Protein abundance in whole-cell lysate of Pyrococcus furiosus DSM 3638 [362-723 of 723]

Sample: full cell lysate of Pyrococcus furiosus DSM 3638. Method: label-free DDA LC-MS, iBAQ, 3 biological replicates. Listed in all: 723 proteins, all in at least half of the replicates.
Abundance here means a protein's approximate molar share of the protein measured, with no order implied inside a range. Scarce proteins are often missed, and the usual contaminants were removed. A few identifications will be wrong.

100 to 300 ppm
{"gene": "apgM", "description": "2,3-bisphosphoglycerate-independent phosphoglycerate mutase"}
{"gene": "glmM", "description": "Probable phosphoglucosamine mutase"}
{"gene": "gltA", "description": "Citrate synthase"}
{"gene": "leuS", "description": "Leucine--tRNA ligase"}
{"gene": "lysY", "description": "Putative [LysW]-L-2-aminoadipate/[LysW]-L-glutamate phosphate reductase"}
{"gene": "PF0044", "description": "gpi mannosyltransferase"}
{"gene": "PF0099", "description": "tetratricopeptide repeat"}
{"gene": "PF0162", "description": "protein of unknown function duf257"}
{"gene": "PF0176", "description": "vacuolar (h+)-atpase g subunit"}
{"gene": "PF0187", "description": "radical sam"}
{"gene": "PF0405", "description": "atpase aaa-3"}
{"gene": "PF1049", "description": "radical sam"}
{"gene": "PF1073", "description": "Uncharacterized protein"}
{"gene": "PF1104", "description": "homoserine dehydrogenase catalytic"}
{"gene": "PF1237", "description": "ndufaf3/mth938 domain-containing protein"}
{"gene": "PF1386", "description": "cro/c1-type helix-turn-helix domain"}
{"gene": "PF1388", "description": "osmc/ohr family"}
{"gene": "PF1554", "description": "Uncharacterized protein"}
{"gene": "PF1572", "description": "ACT domain-containing protein"}
{"gene": "PF1591", "description": "peptidase m55 d-aminopeptidase"}
{"gene": "PF1848", "description": "hydroxymethylglutaryl-coa reductase class i/ii"}
{"gene": "PF1927", "description": "Translation initiation factor 2"}
{"gene": "PF1954", "description": "molybdopterin-guanine dinucleotide biosynthesis protein b (mobb) domain"}
{"gene": "PF2053", "description": "Uncharacterized HTH-type transcriptional regulator PF2053"}
{"gene": "PYRO_3040", "description": "PYRO_3040 hypothetical protein"}
{"gene": "Q8U0T4", "description": "ribosomal protein s19e"}
{"gene": "rpl15e", "description": "Large ribosomal subunit protein eL15"}
{"gene": "rpl18e", "description": "Large ribosomal subunit protein eL18"}
{"gene": "rpo1N", "description": "rna polymerase alpha subunit"}
{"gene": "rps10", "description": "Small ribosomal subunit protein uS10"}
{"gene": "rps4", "description": "Small ribosomal subunit protein uS4"}
{"gene": "rps5", "description": "Small ribosomal subunit protein uS5"}
{"gene": "rps6e", "description": "Small ribosomal subunit protein eS6"}
{"gene": "srp54", "description": "Signal recognition particle 54 kDa protein"}
{"gene": "thrB", "description": "Homoserine kinase"}

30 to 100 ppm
{"gene_name": "adk", "name": "Adenylate kinase"}
{"gene_name": "aglB2", "name": "Dolichyl-phosphooligosaccharide-protein glycotransferase 2"}
{"gene_name": "argF", "name": "Ornithine carbamoyltransferase, anabolic"}
{"gene_name": "aspS", "name": "Aspartate--tRNA(Asp) ligase"}
{"gene_name": "atpD", "name": "A-type ATP synthase subunit D"}
{"gene_name": "atpF", "name": "A-type ATP synthase subunit F"}
{"gene_name": "carB", "name": "Carbamoyl phosphate synthase large chain"}
{"gene_name": "cetZ", "name": "Tubulin-like protein CetZ"}
{"gene_name": "cmk", "name": "Cytidylate kinase"}
{"gene_name": "cmr3", "name": "CRISPR system Cmr subunit Cmr3"}
{"gene_name": "cmr5", "name": "CRISPR system Cmr subunit Cmr5"}
{"gene_name": "coaBC", "name": "flavoprotein"}
{"gene_name": "csl4", "name": "exosome complex component csl4"}
{"gene_name": "cysS", "name": "Cysteine--tRNA ligase"}
{"gene_name": "fau-1", "name": "Probable ribonuclease FAU-1"}
{"gene_name": "fen", "name": "Flap endonuclease 1"}
{"gene_name": "ftsZ2", "name": "Cell division protein FtsZ 2"}
{"gene_name": "fttA", "name": "metallo-beta-lactamase"}
{"gene_name": "gatD", "name": "Glutamyl-tRNA(Gln) amidotransferase subunit D"}
{"gene_name": "gcvH", "name": "Probable glycine cleavage system H protein"}
{"gene_name": "gdhA", "name": "Glutamate dehydrogenase"}
{"gene_name": "glkA", "name": "ADP-dependent glucose/glucosamine kinase"}
{"gene_name": "hisA", "name": "1-(5-phosphoribosyl)-5-[(5-phosphoribosylamino)methylideneamino] imidazole-4-carboxamide isomerase"}
{"gene_name": "hisD", "name": "Histidinol dehydrogenase"}
{"gene_name": "hypA", "name": "Hydrogenase maturation factor HypA"}
{"gene_name": "map", "name": "Methionine aminopeptidase"}
{"gene_name": "nth", "name": "helix-hairpin-helix motif"}
{"gene_name": "PF0015", "name": "proteasome assembly chaperone 2"}
{"gene_name": "PF0023", "name": "Uncharacterized protein"}
{"gene_name": "PF0085", "name": "aaa domain"}
{"gene_name": "PF0087", "name": "cbs domain"}
{"gene_name": "PF0095", "name": "helix-turn-helix domain"}
{"gene_name": "PF0097", "name": "Digeranylgeranylglycerophospholipid reductase"}
{"gene_name": "PF0108", "name": "class ii aldolase/adducin n-terminal"}
{"gene_name": "PF0128", "name": "ORC1/DEAH AAA+ ATPase domain-containing protein"}
{"gene_name": "PF0131", "name": "late embryogenesis abundant protein lea 2 subgroup"}
{"gene_name": "PF0193", "name": "abc transporter-like"}
{"gene_name": "PF0194", "name": "abc transporter-like"}
{"gene_name": "PF0213", "name": "metallo-beta-lactamase"}
{"gene_name": "PF0232", "name": "hth arsr-type dna-binding domain"}
{"gene_name": "PF0345", "name": "sulfur carrier this/moad-like"}
{"gene_name": "PF0353", "name": "rna ligase domain rel/rln2"}
{"gene_name": "PF0364", "name": "rio1 family"}
{"gene_name": "PF0397", "name": "gtp binding domain"}
{"gene_name": "PF0421", "name": "imp biosynthesis enzyme purp c-terminal"}
{"gene_name": "PF0466", "name": "tata-box binding protein"}
{"gene_name": "PF0467", "name": "aaa domain"}
{"gene_name": "PF0497", "name": "hth arsr-type dna-binding domain"}
{"gene_name": "PF0543", "name": "sulfur carrier this/moad-like"}
{"gene_name": "PF0548", "name": "hydrogenase expression/formation protein hupf/hypc"}
{"gene_name": "PF0573", "name": "spovt-abrb domain"}
{"gene_name": "PF0577", "name": "abc transporter-like"}
{"gene_name": "PF0581", "name": "Uncharacterized protein"}
{"gene_name": "PF0604", "name": "purm-like c-terminal domain"}
{"gene_name": "PF0607", "name": "tbp-interacting protein n-terminal"}
{"gene_name": "PF0608", "name": "alcohol dehydrogenase iron-type/glycerol dehydrogenase glda"}
{"gene_name": "PF0649", "name": "transcription regulator trmb n-terminal"}
{"gene_name": "PF0671", "name": "acetyl-coa carboxylase"}
{"gene_name": "PF0685", "name": "Restriction endonuclease type I HsdR N-terminal domain-containing protein"}
{"gene_name": "PF0722", "name": "alkyl hydroperoxide reductase subunit c/ thiol specific antioxidant"}
{"gene_name": "PF0754", "name": "pyruvate flavodoxin/ferredoxin oxidoreductase n-terminal"}
{"gene_name": "PF0818", "name": "histone deacetylase domain"}
{"gene_name": "PF0850", "name": "radical sam"}
{"gene_name": "PF0872", "name": "kaic-like domain"}
{"gene_name": "PF0875", "name": "methyltransferase domain"}
{"gene_name": "PF0881", "name": "abc transporter-like"}
{"gene_name": "PF0895", "name": "abc transporter-like"}
{"gene_name": "PF0982", "name": "Gins51 C-terminal domain-containing protein"}
{"gene_name": "PF0993", "name": "type ii secretion system f domain"}
{"gene_name": "PF1017", "name": "carbon-nitrogen hydrolase"}
{"gene_name": "PF1032", "name": "Nmd3 N-terminal domain-containing protein"}
{"gene_name": "PF1048", "name": "type i phosphodiesterase/nucleotide pyrophosphatase/phosphate transferase"}
{"gene_name": "PF1171", "name": "protein of unknown function duf2204"}
{"gene_name": "PF1242", "name": "molybdopterin oxidoreductase"}
{"gene_name": "PF1246", "name": "fad dependent oxidoreductase"}
{"gene_name": "PF1250", "name": "Uncharacterized protein"}
{"gene_name": "PF1286", "name": "suf system fes cluster assembly sufbd"}
{"gene_name": "PF1290", "name": "DUF523 domain-containing protein"}
{"gene_name": "PF1294", "name": "UPF0200 protein PF1294"}
{"gene_name": "PF1310", "name": "Uncharacterized protein"}
{"gene_name": "PF1349", "name": "Putative methylthioribose-1-phosphate isomerase"}
{"gene_name": "PF1356", "name": "nucleotidyl transferase domain"}
{"gene_name": "PF1381", "name": "UPF0179 protein PF1381"}
{"gene_name": "PF1390", "name": "Uncharacterized protein"}
{"gene_name": "PF1406", "name": "pyridoxal-phosphate dependent enzyme"}
{"gene_name": "PF1428", "name": "na+/h+ antiporter mnhb subunit-related protein"}
{"gene_name": "PF1437", "name": "phosphoadenosine phosphosulphate reductase"}
{"gene_name": "PF1456", "name": "gnat domain"}
{"gene_name": "PF1505", "name": "DNA cytosine methyltransferase"}
{"gene_name": "PF1547", "name": "peptidase m42"}
{"gene_name": "PF1573", "name": "metalloprotease tldd/pmba"}
{"gene_name": "PF1616", "name": "myo-inositol-1-phosphate synthase"}
{"gene_name": "PF1625", "name": "protein of unknown function duf356"}
{"gene_name": "PF1634", "name": "Lipoate--protein ligase"}
{"gene_name": "PF1636", "name": "aspartate/glutamate/uridylate kinase"}
{"gene_name": "PF1674", "name": "dual specificity phosphatase catalytic domain"}
{"gene_name": "PF1732", "name": "transcription regulator asnc/lrp ligand binding domain"}
{"gene_name": "PF1735", "name": "phosphoribosyltransferase domain"}
{"gene_name": "PF1763", "name": "GTP-binding protein, gtp1/obg family"}
{"gene_name": "PF1769", "name": "thiamine pyrophosphate enzyme c-terminal tpp-binding"}
{"gene_name": "PF1794", "name": "cbs domain"}
{"gene_name": "PF1795", "name": "fad/nad(p)-binding domain"}
{"gene_name": "PF1797", "name": "bfd-like [2fe-2s]-binding domain"}
{"gene_name": "PF1798", "name": "fad dependent oxidoreductase"}
{"gene_name": "PF1842", "name": "segregation and condensation protein a"}
{"gene_name": "PF1875", "name": "Putative type 4B encapsulin shell protein PF1875"}
{"gene_name": "PF1891", "name": "cbs domain"}
{"gene_name": "PF1895", "name": "protein of unknown function duf257"}
{"gene_name": "PF1901", "name": "radical sam"}
{"gene_name": "PF1915", "name": "Tetratricopeptide repeat protein"}
{"gene_name": "PF1917", "name": "oxidoreductase n-terminal"}
{"gene_name": "PF1931", "name": "UPF0273 protein PF1931"}
{"gene_name": "PF1951", "name": "aminoacyl-trna synthetase class ii (d/k/n)"}
{"gene_name": "PF1952", "name": "phosphoadenosine phosphosulphate reductase"}
{"gene_name": "PF1978", "name": "quinolinate phosphoribosyl transferase c-terminal"}
{"gene_name": "PF1981", "name": "polymerase nucleotidyl transferase domain"}
{"gene_name": "pol", "name": "DNA polymerase"}
{"gene_name": "polB", "name": "DNA polymerase II small subunit"}
{"gene_name": "ppcA", "name": "Phosphoenolpyruvate carboxylase"}
{"gene_name": "purC", "name": "Phosphoribosylaminoimidazole-succinocarboxamide synthase"}
{"gene_name": "PYRO_19650", "name": "PYRO_19650 glucodextranase-like c-terminal"}
{"gene_name": "PYRO_20960", "name": "PYRO_20960 radical sam"}
{"gene_name": "Q8U1J4", "name": "abc transporter-like"}
{"gene_name": "rad50", "name": "DNA double-strand break repair Rad50 ATPase"}
{"gene_name": "rnr", "name": "Vitamin B12-dependent ribonucleoside-diphosphate reductase"}
{"gene_name": "rpiA", "name": "Ribose-5-phosphate isomerase A"}
{"gene_name": "rpl10e", "name": "Large ribosomal subunit protein uL16"}
{"gene_name": "rpl13", "name": "Large ribosomal subunit protein uL13"}
{"gene_name": "rpl18", "name": "Large ribosomal subunit protein uL18"}
{"gene_name": "rpl21e", "name": "Large ribosomal subunit protein eL21"}
{"gene_name": "rpl23", "name": "Large ribosomal subunit protein uL23"}
{"gene_name": "rpl29", "name": "Large ribosomal subunit protein uL29"}
{"gene_name": "rps15", "name": "Small ribosomal subunit protein uS15"}
{"gene_name": "rps17", "name": "Small ribosomal subunit protein uS17"}
{"gene_name": "rps19", "name": "Small ribosomal subunit protein uS19"}
{"gene_name": "rps4e", "name": "Small ribosomal subunit protein eS4"}
{"gene_name": "samp2", "name": "Small archaeal modifier protein 2"}
{"gene_name": "smc", "name": "Chromosome partition protein Smc"}
{"gene_name": "srp19", "name": "Signal recognition particle 19 kDa protein"}
{"gene_name": "sudB", "name": "Sulfide dehydrogenase subunit beta"}
{"gene_name": "tdh", "name": "L-threonine 3-dehydrogenase"}
{"gene_name": "tfb", "name": "Transcription initiation factor IIB"}
{"gene_name": "thyX", "name": "Flavin-dependent thymidylate synthase"}
{"gene_name": "tmk", "name": "Probable thymidylate kinase"}
{"gene_name": "top6A", "name": "Type 2 DNA topoisomerase 6 subunit A"}
{"gene_name": "top6B", "name": "Type 2 DNA topoisomerase 6 subunit B"}
{"gene_name": "trpA", "name": "Tryptophan synthase alpha chain"}
{"gene_name": "trpS", "name": "Tryptophan--tRNA ligase"}
{"gene_name": "uppS", "name": "Tritrans,polycis-undecaprenyl-diphosphate synthase (geranylgeranyl-diphosphate specific)"}

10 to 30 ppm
{"symbol": "ahcY", "protein_name": "Adenosylhomocysteinase"}
{"symbol": "aroB", "protein_name": "3-dehydroquinate synthase"}
{"symbol": "aroC", "protein_name": "chorismate synthase"}
{"symbol": "galK", "protein_name": "Galactokinase"}
{"symbol": "herA", "protein_name": "DNA double-strand break repair helicase HerA"}
{"symbol": "htpX", "protein_name": "Protease HtpX homolog"}
{"symbol": "leuC1", "protein_name": "3-isopropylmalate dehydratase large subunit 1"}
{"symbol": "malE", "protein_name": "Maltotriose-binding protein"}
{"symbol": "mbhJ", "protein_name": "Probable membrane-bound hydrogenase subunit mbhJ"}
{"symbol": "metG", "protein_name": "Methionine--tRNA ligase"}
{"symbol": "mre11", "protein_name": "DNA double-strand break repair protein Mre11"}
{"symbol": "nurA", "protein_name": "DNA double-strand break repair nuclease NurA"}
{"symbol": "PF0060", "protein_name": "nop domain"}
{"symbol": "PF0094", "protein_name": "thioredoxin domain"}
{"symbol": "PF0107", "protein_name": "Uncharacterized protein"}
{"symbol": "PF0126", "protein_name": "helicase/uvrb n-terminal"}
{"symbol": "PF0170", "protein_name": "lysylphosphatidylglycerol synthetase/glycosyltransferase agld"}
{"symbol": "PF0235", "protein_name": "nucleotidyl transferase domain"}
{"symbol": "PF0247", "protein_name": "HTH transcription regulator"}
{"symbol": "PF0267", "protein_name": "gnat domain"}
{"symbol": "PF0273", "protein_name": "trna(ile)-lysidine/2-thiocytidine synthase n-terminal"}
{"symbol": "PF0293", "protein_name": "aminotransferase class i/classii"}
{"symbol": "PF0309", "protein_name": "abc-2 family transporter protein"}
{"symbol": "PF0355", "protein_name": "VapC ribonuclease PF0355"}
{"symbol": "PF0385", "protein_name": "Uncharacterized protein"}
{"symbol": "PF0456", "protein_name": "Thermostable carboxypeptidase 1"}
{"symbol": "PF0482", "protein_name": "intein splicing domain"}
{"symbol": "PF0512", "protein_name": "cro/c1-type helix-turn-helix domain"}
{"symbol": "PF0527", "protein_name": "CopG family transcriptional regulator"}
{"symbol": "PF0552", "protein_name": "bile acid:sodium symporter/arsenical resistance protein acr3"}
{"symbol": "PF0564", "protein_name": "helicase c-terminal"}
{"symbol": "PF0566", "protein_name": "protein of unknown function duf499"}
{"symbol": "PF0588", "protein_name": "alpha-d-phosphohexomutase alpha/beta/alpha domain i"}
{"symbol": "PF0617", "protein_name": "peptidase a31 family"}
{"symbol": "PF0628", "protein_name": "protein of unknown function duf3227"}
{"symbol": "PF0637", "protein_name": "crispr-associated protein mj0385"}
{"symbol": "PF0646", "protein_name": "gamma-glutamylcyclotransferase aig2-like"}
{"symbol": "PF0751", "protein_name": "metallo-beta-lactamase"}
{"symbol": "PF0798", "protein_name": "glycosyltransferase 2-like"}
{"symbol": "PF0808", "protein_name": "DUF7982 domain-containing protein"}
{"symbol": "PF0825", "protein_name": "peptidase s9 prolyl oligopeptidase catalytic domain"}
{"symbol": "PF0933", "protein_name": "dead2"}
{"symbol": "PF0986", "protein_name": "zinc finger tfiis-type"}
{"symbol": "PF0998", "protein_name": "gtp binding domain"}
{"symbol": "PF1029", "protein_name": "winged helix-turn-helix dna-binding"}
{"symbol": "PF1066", "protein_name": "aminotransferase class v domain"}
{"symbol": "PF1110", "protein_name": "Glucodextranase-like C-terminal domain-containing protein"}
{"symbol": "PF1158", "protein_name": "radical sam"}
{"symbol": "PF1187", "protein_name": "protein of unknown function duf1464"}
{"symbol": "PF1188", "protein_name": "pyruvate kinase barrel"}
{"symbol": "PF1249", "protein_name": "abc transporter-like"}
{"symbol": "PF1263", "protein_name": "Uncharacterized protein"}
{"symbol": "PF1268", "protein_name": "cobalamin-independent methionine synthase mete c-terminal/archaeal"}
{"symbol": "PF1270", "protein_name": "Uncharacterized protein"}
{"symbol": "PF1333", "protein_name": "pyridoxamine kinase/phosphomethylpyrimidine kinase"}
{"symbol": "PF1339", "protein_name": "protein of unknown function duf257"}
{"symbol": "PF1393", "protein_name": "helix-hairpin-helix domain"}
{"symbol": "PF1394", "protein_name": "d-isomer specific 2-hydroxyacid dehydrogenase catalytic domain"}
{"symbol": "PF1397", "protein_name": "radical sam"}
{"symbol": "PF1409", "protein_name": "abc transporter type 1 transmembrane domain meti-like"}
{"symbol": "PF1412", "protein_name": "abc transporter-like"}
{"symbol": "PF1421", "protein_name": "aminotransferase class-iii"}
{"symbol": "PF1442", "protein_name": "nadh-quinone oxidoreductase subunit d"}
{"symbol": "PF1509", "protein_name": "class iii signal peptide motif"}
{"symbol": "PF1551", "protein_name": "php-associated"}
{"symbol": "PF1564", "protein_name": "rna polymerase beta subunit protrusion"}
{"symbol": "PF1581", "protein_name": "rio1 family"}
{"symbol": "PF1587", "protein_name": "domain of unknown function duf89"}
{"symbol": "PF1675", "protein_name": "asp/glu/hydantoin racemase"}
{"symbol": "PF1761", "protein_name": "Cell wall-binding repeat 2 family protein"}
{"symbol": "PF1774", "protein_name": "abc transporter periplasmic binding domain"}
{"symbol": "PF1776", "protein_name": "asch domain"}
{"symbol": "PF1862", "protein_name": "protein of unknown function duf655"}
{"symbol": "PF1880", "protein_name": "RNA-free ribonuclease P"}
{"symbol": "PF1916", "protein_name": "glycosyltransferase 2-like"}
{"symbol": "PF1928", "protein_name": "metallo-beta-lactamase"}
{"symbol": "PF1971", "protein_name": "ribonucleoside-triphosphate reductase anaerobic"}
{"symbol": "PF1987", "protein_name": "Uncharacterized protein"}
{"symbol": "PF2005", "protein_name": "fad dependent oxidoreductase"}
{"symbol": "PF2037", "protein_name": "Uncharacterized protein"}
{"symbol": "pgk2", "protein_name": "2-phosphoglycerate kinase"}
{"symbol": "pls", "protein_name": "Pyrolysin"}
{"symbol": "polC", "protein_name": "DNA polymerase II large subunit"}
{"symbol": "prf1", "protein_name": "Peptide chain release factor subunit 1"}
{"symbol": "pxpA", "protein_name": "5-oxoprolinase subunit A"}
{"symbol": "ribK", "protein_name": "Riboflavin kinase"}
{"symbol": "rps3ae", "protein_name": "Small ribosomal subunit protein eS1"}
{"symbol": "rps7", "protein_name": "Small ribosomal subunit protein uS7"}
{"symbol": "shyC", "protein_name": "Sulfhydrogenase 2 subunit gamma"}
{"symbol": "thi4", "protein_name": "Thiamine thiazole synthase"}
{"symbol": "thiC", "protein_name": "Phosphomethylpyrimidine synthase"}
{"symbol": "thiI", "protein_name": "thil aanh domain"}
{"symbol": "tmcA", "protein_name": "tRNA(Met) cytidine acetyltransferase TmcA"}
{"symbol": "trmBL1", "protein_name": "HTH-type sugar sensing transcriptional regulator TrmBL1"}
{"symbol": "tyrS", "protein_name": "Tyrosine--tRNA ligase"}
{"symbol": "valS", "protein_name": "Valine--tRNA ligase"}
{"symbol": "vapC", "protein_name": "ribonuclease pin domain"}
{"symbol": "xerA", "protein_name": "Tyrosine recombinase XerA"}

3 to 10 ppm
{"gene": "acyP", "name": "Acylphosphatase"}
{"gene": "atpA", "name": "A-type ATP synthase subunit A"}
{"gene": "bpsA", "name": "n(4)-bis(aminopropyl)spermidine synthase c-terminal"}
{"gene": "cpgS", "name": "Cyclic 2,3-diphosphoglycerate synthetase"}
{"gene": "egsA", "name": "Glycerol-1-phosphate dehydrogenase [NAD(P)+]"}
{"gene": "gap", "name": "Glyceraldehyde-3-phosphate dehydrogenase"}
{"gene": "lrpA", "name": "HTH-type transcriptional regulator LrpA"}
{"gene": "mngA", "name": "Mannosyl-3-phosphoglycerate synthase"}
{"gene": "mvk", "name": "Mevalonate kinase"}
{"gene": "pan", "name": "Proteasome-activating nucleotidase"}
{"gene": "PF0053", "name": "dead/deah box helicase domain"}
{"gene": "PF0139", "name": "pyruvate/ketoisovalerate oxidoreductase catalytic domain"}
{"gene": "PF0177", "name": "v-type atpase v0 complex 116kda subunit family"}
{"gene": "PF0191", "name": "abc transporter type 1 transmembrane domain meti-like"}
{"gene": "PF0205", "name": "glutamate synthase domain"}
{"gene": "PF0271", "name": "Uncharacterized protein"}
{"gene": "PF0306", "name": "yrdc-like domain"}
{"gene": "PF0331", "name": "type ii/iv secretion system protein"}
{"gene": "PF0399", "name": "s1 domain"}
{"gene": "PF0463", "name": "haloacid dehalogenase-like hydrolase"}
{"gene": "PF0476", "name": "Protein PF0476"}
{"gene": "PF0678", "name": "rna methyltransferase tk0422/sfm1"}
{"gene": "PF0717", "name": "methyltransferase type 11"}
{"gene": "PF0767", "name": "degt/dnrj/eryc1/strs aminotransferase"}
{"gene": "PF0792", "name": "asparagine synthase"}
{"gene": "PF0855", "name": "Uncharacterized protein"}
{"gene": "PF0905", "name": "abc transporter-like"}
{"gene": "PF1062", "name": "tram domain"}
{"gene": "PF1063", "name": "diphthamide synthesis dph1/dph2"}
{"gene": "PF1085", "name": "coa-binding"}
{"gene": "PF1097", "name": "atpase domain"}
{"gene": "PF1251", "name": "alpha-galactosidase new3 domain"}
{"gene": "PF1276", "name": "Uncharacterized protein"}
{"gene": "PF1307", "name": "Uncharacterized protein"}
{"gene": "PF1325", "name": "rubrerythrin"}
{"gene": "PF1355", "name": "udp-glucose/gdp-mannose dehydrogenase dimerisation"}
{"gene": "PF1359", "name": "glycosyltransferase 2-like"}
{"gene": "PF1387", "name": "phosphopantoate/pantothenate synthetase"}
{"gene": "PF1410", "name": "abc transporter type 1 transmembrane domain meti-like"}
{"gene": "PF1411", "name": "abc transporter-like"}
{"gene": "PF1436", "name": "4fe-4s ferredoxin-type iron-sulphur binding domain"}
{"gene": "PF1458", "name": "carbohydrate kinase pfkb"}
{"gene": "PF1486", "name": "UPF0212 protein PF1486"}
{"gene": "PF1574", "name": "metalloprotease tldd/pmba"}
{"gene": "PF1606", "name": "glycosyltransferase 2-like"}
{"gene": "PF1654", "name": "abc transporter type 1 transmembrane domain"}
{"gene": "PF1655", "name": "abc transporter type 1 transmembrane domain"}
{"gene": "PF1678", "name": "pyruvate carboxyltransferase"}
{"gene": "PF1755", "name": "fe-s hydro-lyase tartrate dehydratase alpha-type catalytic domain"}
{"gene": "rgy", "name": "Reverse gyrase"}
{"gene": "rpo3", "name": "DNA-directed RNA polymerase subunit Rpo3"}
{"gene": "rps9", "name": "Small ribosomal subunit protein uS9"}
{"gene": "rsmA", "name": "Probable ribosomal RNA small subunit methyltransferase A"}
{"gene": "speE", "name": "Polyamine aminopropyltransferase"}
{"gene": "tfe", "name": "Transcription factor E"}
{"gene": "trpB1", "name": "Tryptophan synthase beta chain 1"}
{"gene": "wor5", "name": "Aliphatic sulfonate oxidoreductase, WOR-like subunit"}

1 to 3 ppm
{"gene": "cdc6", "protein_name": "ORC1-type DNA replication protein"}
{"gene": "PF0116", "protein_name": "abc transporter-like"}
{"gene": "PF0141", "protein_name": "phou domain"}
{"gene": "PF0160", "protein_name": "metalloprotease tldd/pmba"}
{"gene": "PF0251", "protein_name": "s-adenosylmethionine-dependent methyltransferase"}
{"gene": "PF0392", "protein_name": "peptidase m50"}
{"gene": "PF0549", "protein_name": "hydrogenase formation hypd protein"}
{"gene": "PF0739", "protein_name": "trash transcription regulator c-terminal archaeal"}
{"gene": "PF0795", "protein_name": "glycosyl transferase family 1"}
{"gene": "PF0887", "protein_name": "CGP-CTERM sorting domain-containing protein"}
{"gene": "PF0994", "protein_name": "type ii/iv secretion system protein"}
{"gene": "PF1056", "protein_name": "semialdehyde dehydrogenase dimerisation domain"}
{"gene": "PF1076", "protein_name": "metalloprotease tldd/pmba"}
{"gene": "PF1120", "protein_name": "dead/deah box helicase domain"}
{"gene": "PF1506", "protein_name": "pftb repeat"}
{"gene": "PF1537", "protein_name": "domain of unknown function duf835"}
{"gene": "PF1696", "protein_name": "abc transporter-like"}
{"gene": "PF1768", "protein_name": "pyruvate flavodoxin/ferredoxin oxidoreductase n-terminal"}
{"gene": "PF1904", "protein_name": "quinolinate phosphoribosyl transferase c-terminal"}
{"gene": "PF1973", "protein_name": "Uncharacterized protein"}
{"gene": "PF2050", "protein_name": "protein of unknown function duf2666"}

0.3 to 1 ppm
{"symbol": "priL", "name": "DNA primase large subunit PriL"}
{"symbol": "pyrC", "name": "Dihydroorotase"}